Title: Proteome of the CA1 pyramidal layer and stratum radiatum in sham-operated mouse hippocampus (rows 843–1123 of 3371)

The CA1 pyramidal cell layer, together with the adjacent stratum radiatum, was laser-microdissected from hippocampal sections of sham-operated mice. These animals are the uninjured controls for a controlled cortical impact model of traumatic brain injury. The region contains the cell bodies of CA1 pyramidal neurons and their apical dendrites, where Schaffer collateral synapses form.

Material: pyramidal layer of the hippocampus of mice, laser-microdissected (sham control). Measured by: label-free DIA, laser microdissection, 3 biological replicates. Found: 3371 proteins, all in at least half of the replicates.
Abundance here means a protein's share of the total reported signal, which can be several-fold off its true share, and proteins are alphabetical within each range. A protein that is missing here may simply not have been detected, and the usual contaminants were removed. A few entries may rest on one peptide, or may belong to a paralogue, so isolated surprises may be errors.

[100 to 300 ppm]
Acot1
Actbl2
Actn2
Actn4
Adam22
Afg3l2
Aimp1
Ak1
Ak3
Ak4
Aldh1b1
Aldh1l1
Aldh9a1
Ank3
Anp32b
Anxa11
Anxa7
Ap1g1
Ap1m1
Arf6
Arl8a
Atic
Atp1b2
Bcat1
Bclaf1
Bicd2
Braf
Bri3bp
Cab39
Camk1d
Caskin1
Cbr3
Cct2
Cct6a
Cdc42bpg
Celf1
Cenpv
Chmp4b
Chordc1
Cnksr2
Copa
Copb1
Copb2
Cops4
Cops8
Coro1c
Coro7
Cox5b
Cpt1c
Crip2
Cspg5
Cst3
Ctnna2
Cul3
Cul5
Cyc1
Cyrib
Dagla
Dctn1
Dctn3
Ddb1
Ddx49
Dgkz
Dnajc6
Dpp6
Dync1i1
Dync1i2
Dync1li1
Dynll2
Edf1
Efhd2
Ehd3
Eif2s3x
Eif3a
Eif3e
Eif3f
Eif3g
Eif3k
Eif4a2
Eif4a3
Elfn2
Epha5
Ephx1
Erc2
Ergic1
Erp29
Esd
Fbl
Fbxo2
Fubp1
Fxr2
G3bp2
Gad1
Gad2
Gatd3
Gdap1l1
Glod4
Glrx3
Gls
Gmps
Gnai3
Gnas
Grhpr
Gria3
Gsto1
Gtpbp1
H1-5
H2bc26/H2bu2
Habp4
Hdgf
Hdhd2
Hepacam
Hexa
Hnrnpab
Hras
Hsbp1
Iars2
Ipo7
Irgq
Itpr1
Kcnd2
Khdrbs1
Kif5c
Klc2
Klhl40
Kpna4
Lancl1
Lgalsl
Lgi1
Lin7b
Lingo1
Lrrc59
Lrrc7
Lta4h
Lypla2
Lyrm4
Mag
Map1lc3b
Map1s
Mapre1
Mapre2
Me3
Mgst3
Mien1
Mink1
Mt-Cyb
Mthfd1
Naca
Nars1
Nat14
Nceh1
Nck2
Nckipsd
Ndrg3
Ndrg4
Ndufa12
Ndufa2
Ndufa6
Ndufa8
Ndufb10
Ndufb4
Ndufb7
Ndufb8
Ndufs7
Nebl
Nlgn3
Nptn
Nptxr
Nrn1
Ntrk3
Nudc
Ociad2
Oxr1
Pacs1
Pak1
Pck2
Pcsk1n
Pcyt2
Pdia6
Pdxk
Pfas
Pfkp
Phyhipl
Pin1
Pitpnb
Pitpnm1
Plec
Plpp3
Plppr4
Plxna1
Ppib
Ppm1a
Ppp1ca
Prkar2a
Prkce
Prpf19
Psd
Psma2
Psma4
Psmb3
Psmc3
Psmd11
Psmd13
Psmd3
Psmd5
Psmd6
Psmd8
Ptbp2
Ptpn11
Qdpr
Rab5b
Rabggta
Ranbp1
Rapgef2
Rbbp4
Rbm14
Rcan1
Rcc2
Rhot1
Rpl21
Rpl37a
Rpn2
Rps29
Rufy3
Ruvbl2
S100a13
Sar1a/Sar1b
Sarnp
Scn1b
Sec22b
Sec61a1
Septin11
Septin6
Septin9
Serbp1
Sez6l2
Sfxn1
Sgip1
Shank1
Shfl
Slc2a1
Slc32a1
Slc6a17
Slc8a1
Snrpa
Snrpd3
Snu13
Sort1
Srgap3
Sri
Srrt
Srsf5
Ssr1
Ssr4
Stmn1
Stx7
Stxbp5
Synpo
Synpr
Syt2
Tbc1d10b
Tbcb
Tceal5
Tmem30a
Tomm70
Tspan7
Txndc12
Txnl1
U2af2
Ube2l3
Uimc1
Unc13a
Uso1
Usp46
Vapb
Vdac3
Vps29
Wbp2
Yjefn3
Ykt6
Znf207